Effect of the mitochondrial RNA polymerase inhibitor IMT on mouse embryonic fibroblasts

Mouse embryonic fibroblasts that had received non-targeting control siRNA were exposed to 1.5 mM IMT or to vehicle (DMSO) for 48 hours. IMT inhibits the mitochondrial RNA polymerase (POLRMT), so mtDNA-encoded mRNAs and rRNAs are no longer made. As a result, new respiratory chain complexes and mitochondrial ribosomes cannot be assembled.

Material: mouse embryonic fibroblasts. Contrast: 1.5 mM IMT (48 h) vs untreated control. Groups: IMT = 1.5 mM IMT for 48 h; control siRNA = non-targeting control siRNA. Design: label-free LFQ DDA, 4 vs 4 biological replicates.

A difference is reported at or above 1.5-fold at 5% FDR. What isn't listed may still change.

Of 3708 proteins compared, 10 were higher and 140 lower in “IMT” than in “control siRNA”.

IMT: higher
Gene	Description	Factor	Same direction in
Cth	Cystathionine gamma-lyase	2-fold	4/4
Golim4	Golgi integral membrane protein 4	1.9-fold	4/4
Hax1	HCLS1-associated protein X-1	1.9-fold	4/4
Rab11fip5	Rab11 family-interacting protein 5	1.8-fold	3/3
Eif4a2	Eukaryotic initiation factor 4A-II	1.8-fold	4/4
Acot2/Acot1/Acot6/…	Acyl-coenzyme A thioesterase 2, mitochondrial	1.6-fold	4/4
Usp24	Ubiquitin carboxyl-terminal hydrolase 24	1.6-fold	4/4
Tpp1	Tripeptidyl-peptidase 1	1.5-fold	4/4
Septin6	Septin-6	1.5-fold	4/4

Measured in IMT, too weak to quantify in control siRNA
Symbol	Protein name	Replicates detected
Znf638	Zinc finger protein 638	4/4

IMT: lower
Gene name	Name	Factor	Same direction in
Mrpl38	Large ribosomal subunit protein mL38	14-fold	2/2
Mrpl4	Large ribosomal subunit protein uL4m	8.9-fold	4/4
Mrps35	Small ribosomal subunit protein mS35	7.5-fold	4/4
Mrpl22	Large ribosomal subunit protein uL22m	6.6-fold	3/3
Mrpl14	Large ribosomal subunit protein uL14m	6.5-fold	4/4
Dap3	Small ribosomal subunit protein mS29	5.8-fold	4/4
Mrps9	Small ribosomal subunit protein uS9m	5.8-fold	4/4
Mrpl47	Large ribosomal subunit protein uL29m	5.5-fold	4/4
App	Amyloid-beta precursor protein	4.9-fold	4/4
Mrps30	Large ribosomal subunit protein mL65	4.9-fold	2/2
Ndufa12	NADH dehydrogenase [ubiquinone] 1 alpha subcomplex subunit 12	4.5-fold	4/4
Mrpl45	Large ribosomal subunit protein mL45	4.4-fold	4/4
Ndufb1	NADH dehydrogenase [ubiquinone] 1 beta subcomplex subunit 1	4.3-fold	4/4
Mrps15	Small ribosomal subunit protein uS15m	4.2-fold	2/2
Aplp2	Amyloid beta precursor like protein 2	4.1-fold	4/4
Fdft1	Squalene synthase	3.9-fold	2/2
Mrpl19	Large ribosomal subunit protein bL19m	3.9-fold	2/2
Ptcd3	Small ribosomal subunit protein mS39	3.9-fold	4/4
Scd2/Scd1/Scd3	Stearoyl-CoA desaturase 2	3.6-fold	4/4
Crabp1	Cellular retinoic acid-binding protein 1	3.6-fold	4/4
Mrpl28	Large ribosomal subunit protein bL28m	3.5-fold	4/4
Lrrc58	Leucine-rich repeat-containing protein 58	3.4-fold	4/4
Uqcrq	Cytochrome b-c1 complex subunit 8	3.4-fold	4/4
Loxl2	Lysyl oxidase homolog 2	3.3-fold	4/4
Mrpl1	Large ribosomal subunit protein uL1m	3.2-fold	3/3
Mrpl21	Large ribosomal subunit protein bL21m	3.2-fold	4/4
Mrps5	Small ribosomal subunit protein uS5m	3.1-fold	2/2
Mrpl44	Large ribosomal subunit protein mL44	3.1-fold	3/3
Mtco2	Cytochrome c oxidase subunit 2	3-fold	4/4
Ldlr	Low-density lipoprotein receptor	3-fold	4/4
Tmem59	Transmembrane protein 59	3-fold	4/4
Mrps28	Small ribosomal subunit protein bS1m	2.8-fold	4/4
Mrps23	Small ribosomal subunit protein mS23	2.8-fold	4/4
Mrps31	Small ribosomal subunit protein mS31	2.8-fold	4/4
Mfge8	Lactadherin	2.6-fold	4/4
Col1a1	Collagen alpha-1(I) chain	2.6-fold	4/4
Itm2b	Integral membrane protein 2B	2.6-fold	4/4
Mrps7	Small ribosomal subunit protein uS7m	2.5-fold	2/2
Mrps17	Small ribosomal subunit protein uS17m	2.5-fold	3/3
Mrps16	Small ribosomal subunit protein bS16m	2.4-fold	2/2
Atp5mk	ATP synthase F(0) complex subunit k, mitochondrial	2.4-fold	3/3
Uqcrb	Cytochrome b-c1 complex subunit 7	2.4-fold	4/4
Fth1	Ferritin heavy chain	2.4-fold	3/3
Tpbg	Trophoblast glycoprotein	2.4-fold	4/4
Col1a2	Collagen alpha-2(I) chain	2.3-fold	4/4
Ndufb9	NADH dehydrogenase [ubiquinone] 1 beta subcomplex subunit 9	2.3-fold	4/4
Bri3bp	BRI3-binding protein	2.3-fold	3/3
Mrps2	Small ribosomal subunit protein uS2m	2.3-fold	4/4
Ndufs5	NADH dehydrogenase [ubiquinone] iron-sulfur protein 5	2.3-fold	3/3
Cyp51a1	Lanosterol 14-alpha demethylase	2.3-fold	4/4
Mrpl10	Large ribosomal subunit protein uL10m	2.3-fold	4/4
Golt1b	Vesicle transport protein GOT1B	2.2-fold	4/4
Wls	Protein wntless homolog	2.2-fold	4/4
Scarb1	Scavenger receptor class B member 1	2.2-fold	2/2
Ndufs1	NADH-ubiquinone oxidoreductase 75 kDa subunit, mitochondrial	2.2-fold	4/4
Hmgcs1	Hydroxymethylglutaryl-CoA synthase, cytoplasmic	2.2-fold	4/4
Tfrc	Transferrin receptor protein 1	2.2-fold	4/4
Mcl1	Induced myeloid leukemia cell differentiation protein Mcl-1 homolog	2.2-fold	3/3
Ndufs6	NADH dehydrogenase [ubiquinone] iron-sulfur protein 6, mitochondrial	2.1-fold	4/4
Aldoc	Fructose-bisphosphate aldolase C	2.1-fold	4/4
Bgn	Biglycan	2.1-fold	4/4
Slc35e1	Solute carrier family 35 member E1	2.1-fold	4/4
Pcolce	Procollagen C-endopeptidase enhancer 1	2.1-fold	4/4
Ndufa11	NADH dehydrogenase [ubiquinone] 1 alpha subcomplex subunit 11	2-fold	3/3
Fbln2	Fibulin-2	2-fold	3/3
Cox7a2	Cytochrome c oxidase subunit 7A2, mitochondrial	2-fold	4/4
Fabp3	Fatty acid-binding protein, heart	2-fold	4/4
Uqcrfs1	Cytochrome b-c1 complex subunit Rieske, mitochondrial	2-fold	4/4
Slc38a4	Sodium-coupled neutral amino acid transporter 4	1.9-fold	4/4
Zfp36l2	mRNA decay activator protein ZFP36L2	1.9-fold	3/3
Fads2	Acyl-CoA 6-desaturase	1.9-fold	4/4
Fn1	Fibronectin	1.9-fold	4/4
Cox6b1	Cytochrome c oxidase subunit 6B1	1.9-fold	4/4
Emc6	ER membrane protein complex subunit 6	1.9-fold	3/3
Hmox1	Heme oxygenase 1	1.9-fold	4/4
Ndufa10	NADH dehydrogenase [ubiquinone] 1 alpha subcomplex subunit 10, mitochondrial	1.9-fold	4/4
Mrps27	Small ribosomal subunit protein mS27	1.8-fold	4/4
Ireb2	Iron-responsive element-binding protein 2	1.8-fold	4/4
Mrps18b	Small ribosomal subunit protein mS40	1.8-fold	4/4
Mrps26	Small ribosomal subunit protein mS26	1.8-fold	4/4
Nid2	Nidogen-2	1.8-fold	4/4
Trmt10a	tRNA methyltransferase 10 homolog A	1.8-fold	4/4
Pomp	Proteasome maturation protein	1.8-fold	4/4
Ndufs3	NADH dehydrogenase [ubiquinone] iron-sulfur protein 3, mitochondrial	1.8-fold	4/4
Plscr3	Phospholipid scramblase 3	1.8-fold	4/4
Col5a1	Collagen alpha-1(V) chain	1.8-fold	4/4
Plp2	Proteolipid protein 2	1.7-fold	4/4
Sec14l1	SEC14-like protein 1	1.7-fold	4/4
Ndufa6	NADH dehydrogenase [ubiquinone] 1 alpha subcomplex subunit 6	1.7-fold	4/4
Fads1	Acyl-CoA (8-3)-desaturase	1.7-fold	4/4
Slc12a7	Solute carrier family 12 member 7	1.7-fold	4/4
Idi1	Isopentenyl-diphosphate Delta-isomerase 1	1.7-fold	4/4
Fam162a	Protein FAM162A	1.7-fold	4/4
Uqcrc2	Cytochrome b-c1 complex subunit 2, mitochondrial	1.7-fold	4/4
Dad1	Dolichyl-diphosphooligosaccharide--protein glycosyltransferase subunit DAD1	1.7-fold	4/4
Mrps22	Small ribosomal subunit protein mS22	1.7-fold	4/4
Mrpl20	Large ribosomal subunit protein bL20m	1.7-fold	4/4
Kirrel1	Kin of IRRE-like protein 1	1.7-fold	4/4
Eno3	Beta-enolase	1.7-fold	4/4
Slc38a2	Sodium-coupled neutral amino acid symporter 2	1.7-fold	4/4
Atp6ap2	Renin receptor	1.7-fold	4/4
Maged2	Melanoma-associated antigen D1	1.7-fold	4/4
Sparc	SPARC	1.7-fold	4/4
Mrps6	Small ribosomal subunit protein bS6m	1.7-fold	4/4
Tfam	Transcription factor A, mitochondrial	1.7-fold	4/4
Tbrg4	FAST kinase domain-containing protein 4	1.7-fold	4/4
Lipa	Lysosomal acid lipase/cholesteryl ester hydrolase	1.7-fold	3/3
Ndufa9	NADH dehydrogenase [ubiquinone] 1 alpha subcomplex subunit 9, mitochondrial	1.6-fold	4/4
Cox6c	Cytochrome c oxidase subunit 6C	1.6-fold	4/4
Mcam	Cell surface glycoprotein MUC18	1.6-fold	4/4
Mrps34	Small ribosomal subunit protein mS34	1.6-fold	4/4
Snx17	Sorting nexin-17	1.6-fold	4/4
Sdcbp	Syntenin-1	1.6-fold	4/4
Surf4	Surfeit locus protein 4	1.6-fold	4/4
Agl	Glycogen debranching enzyme	1.6-fold	4/4
Ablim1	Actin-binding LIM protein 1	1.6-fold	4/4
Sfr1	Swi5-dependent recombination DNA repair protein 1 homolog	1.6-fold	4/4
Notch2	Neurogenic locus notch homolog protein 2	1.5-fold	4/4
Cdkn2b	Cyclin-dependent kinase 4 inhibitor B	1.5-fold	4/4
Nsdhl	Sterol-4-alpha-carboxylate 3-dehydrogenase, decarboxylating	1.5-fold	4/4
Morf4l2	Mortality factor 4-like protein 2	1.5-fold	4/4
Ada	Adenosine deaminase	1.5-fold	4/4
Swi5	DNA repair protein SWI5 homolog	1.5-fold	4/4
Txndc15	Thioredoxin domain-containing protein 15	1.5-fold	4/4
Sigmar1	Sigma non-opioid intracellular receptor 1	1.5-fold	4/4
Prrc2b	Protein PRRC2B	1.5-fold	4/4

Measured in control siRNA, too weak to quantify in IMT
Gene	Description	Replicates detected
Thbs1	Thrombospondin-1	4/4
Gadd45gip1	Large ribosomal subunit protein mL64	4/4
Mrpl9	Large ribosomal subunit protein bL9m	4/4
Mrpl37	Large ribosomal subunit protein mL37	4/4
Mrpl2	Large ribosomal subunit protein uL2m	4/4
Mrpl11	Large ribosomal subunit protein uL11m	4/4
Mrpl3	Large ribosomal subunit protein uL3m	4/4
Sqle	Squalene monooxygenase	4/4
Mrpl41	Large ribosomal subunit protein mL41	4/4
Mrpl13	Large ribosomal subunit protein uL13m	4/4
Mrpl54	Large ribosomal subunit protein mL54	4/4
Nr2f2	COUP transcription factor 2	4/4
Mrpl43	Large ribosomal subunit protein mL43	4/4
Mrpl16	Large ribosomal subunit protein uL16m	4/4

Mitochondrial ribosomal proteins dominate the decreases, and many large-subunit proteins were not detected after treatment, consistent with loss of mitochondrial rRNA. The mtDNA-encoded cytochrome c oxidase subunit 2 and nuclear-encoded subunits of complexes I and III also fall. Ferritin heavy chain, transferrin receptor and sterol-synthesis enzymes such as squalene synthase decrease as well, while cystathionine gamma-lyase increases.